# Proteins co-purifying with Flag-tagged EZH1 from adult mouse testis nuclei

Nuclear extracts from adult mouse testes were subjected to anti-Flag immunoprecipitation. The testes came either from knock-in mice carrying a Flag tag on endogenous EZH1 or from wild-type mice lacking any tagged protein. EZH1 is one of the two alternative catalytic subunits of Polycomb Repressive Complex 2 (PRC2), which methylates histone H3 on lysine 27 to maintain gene silencing. Proteins enriched over the untagged pull-down are candidate partners of EZH1-containing PRC2 in the male germline and its supporting cells.

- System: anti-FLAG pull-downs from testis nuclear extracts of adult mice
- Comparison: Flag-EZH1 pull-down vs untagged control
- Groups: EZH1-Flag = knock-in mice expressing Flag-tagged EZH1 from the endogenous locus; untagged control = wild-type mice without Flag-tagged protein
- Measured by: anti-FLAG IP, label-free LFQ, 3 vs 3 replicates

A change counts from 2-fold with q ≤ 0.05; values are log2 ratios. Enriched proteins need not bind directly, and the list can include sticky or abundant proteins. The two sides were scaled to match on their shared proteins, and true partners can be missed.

Of 466 proteins compared, 44 were enriched.

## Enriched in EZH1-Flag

| gene name | protein | log2 ratio |
| --- | --- | --- |
| Rbbp4 | Histone-binding protein RBBP4 | +5.6 |
| Six6os1 | Protein SIX6OS1 | +1.1 |
| Cwf19l2 | CWF19-like protein 2 | +1.1 |

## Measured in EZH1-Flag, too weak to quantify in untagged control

| gene name | protein | replicates detected |
| --- | --- | --- |
| Ezh1 | Histone-lysine N-methyltransferase EZH1 | 3/3 |
| Suz12 | Polycomb protein Suz12 | 3/3 |
| Phf1 | PHD finger protein 1 | 3/3 |
| Jarid2 | Protein Jumonji | 3/3 |
| F6TJE4 |  | 3/3 |
| Mtf2 | Metal-response element-binding transcription factor 2 | 3/3 |
| Aebp2 | Zinc finger protein AEBP2 | 3/3 |
| Ezhip | EZH inhibitory protein | 3/3 |
| Rbbp7 | Histone-binding protein RBBP7 | 3/3 |
| Ezh2 | Histone-lysine N-methyltransferase EZH2 | 3/3 |
| Setdb1 | Histone-lysine N-methyltransferase SETDB1 | 3/3 |
| Lcor | Ligand dependent nuclear receptor corepressor | 3/3 |
| P04944 | Ig kappa chain V-VI region NQ5-78.2.6 | 3/3 |
| Snrnp40 | U5 small nuclear ribonucleoprotein 40 kDa protein | 3/3 |
| Lrg1 | Leucine-rich HEV glycoprotein | 3/3 |
| Tsbp1 | BC051142 protein | 3/3 |
| Cfp | Properdin | 3/3 |
| Spata31f3 | Protein SPATA31F3 | 3/3 |
| Trim28 | Transcription intermediary factor 1-beta | 3/3 |
| Zfp91 | E3 ubiquitin-protein ligase ZFP91 | 3/3 |
| Fetub | Fetuin-B | 3/3 |
| Ddx24 | ATP-dependent RNA helicase DDX24 | 3/3 |
| Zfp62 | Zinc finger protein 62 | 3/3 |
| Myl12b | Myosin regulatory light chain 12B | 3/3 |
| Mllt10 | Protein AF-10 | 3/3 |
| Hfm1 | Probable ATP-dependent DNA helicase HFM1 | 3/3 |
| Cpsf3 | Cleavage and polyadenylation specificity factor subunit 3 | 3/3 |
| Babam1 | BRISC and BRCA1-A complex member 1 | 3/3 |
| Epop | Elongin BC and Polycomb repressive complex 2-associated protein | 3/3 |
| Rps14 | Small ribosomal subunit protein uS11 | 3/3 |
| Nup205 | MKIAA0225 protein | 3/3 |
| Fbln5 | Fibulin-5 | 3/3 |
| Tfam | Transcription factor A, mitochondrial | 3/3 |
| Tasor | Protein TASOR | 3/3 |
| Myh11/Myh14 | Myosin-11 | 3/3 |
| Akap8 | A-kinase anchor protein 8 | 3/3 |
| Znf318 | Zinc finger protein 318 | 3/3 |
| Ctsa | Lysosomal protective protein | 3/3 |
| Zfx | Zinc finger X-chromosomal protein | 3/3 |
| Dnajb11 | DnaJ homolog subfamily B member 11 | 3/3 |
| Sprtn | DNA-dependent metalloprotease SPRTN | 3/3 |

The enriched proteins are dominated by PRC2: the core subunits Suz12, Rbbp4 and Rbbp7, both PRC2.1 accessories (Phf1, Mtf2) and PRC2.2 accessories (Jarid2, Aebp2), and Ezhip, a gonad-expressed inhibitory cofactor. Ezh2 also co-purifies, consistent with complexes or assemblies that contain both catalytic paralogues. Some further enriched proteins, such as Setdb1 and Tasor, may be indirect or background binders in this single-step purification.